== Immunoglobulin lambda variable 2-23 (IGLV2-23) in Homo sapiens ==

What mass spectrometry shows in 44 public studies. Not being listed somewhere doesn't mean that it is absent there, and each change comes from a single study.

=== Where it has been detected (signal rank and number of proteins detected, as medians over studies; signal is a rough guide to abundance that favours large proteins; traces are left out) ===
- drain fluid	no. 230 of 1500 (1 study)
- follicular fluid	no. 220 of 980 (1 study)
- tear fluid	no. 390 of 2400 (4 studies, 340 to 750)
- blood plasma	no. 220 of 540 (16 studies, middle half 170 to 280)
- blood serum	no. 210 of 440 (8 studies, middle half 170 to 240)
- bronchoalveolar lavage fluid (Homo sapiens with Severe acute respiratory syndrome coronavirus 2)	no. 380 of 720 (1 study)
- uterine fluid	no. 820 of 2400 (1 study)
- aqueous humor	no. 480 of 780 (3 studies, 410 to 670)
- saliva	no. 540 of 900 (1 study)
- breast	no. 880 of 1400 (1 study)
- urine	no. 1200 of 2300 (2 studies, 960 to 1500)
- lung	no. 5100 of 9800 (2 studies, 3200 to 7000)

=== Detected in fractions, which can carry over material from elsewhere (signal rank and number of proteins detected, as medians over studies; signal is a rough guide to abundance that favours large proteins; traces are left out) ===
- ascites, soluble fraction	no. 110 of 380 (1 study)
- ascites, extracellular vesicles	no. 470 of 2900 (1 study)

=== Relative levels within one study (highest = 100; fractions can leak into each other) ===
- fractions of blood plasma: whole 100, extracellular vesicles 52

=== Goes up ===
- urine of adult people; CKD stage 5 vs CKD stage 1: 6x (n=9)

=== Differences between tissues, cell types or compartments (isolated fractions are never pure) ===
- Homo sapiens ascites; EV-rich SEC fraction vs bulk protein SEC fraction: 24x lower (n=12)
- Homo sapiens blood plasma; extracellular vesicles vs neat plasma: 3.5x higher (n=2, technical repeats)
- Homo sapiens extracellular vesicles; cerebrospinal fluid vs blood plasma, medulloblastoma patients: 4.4x lower (n=3)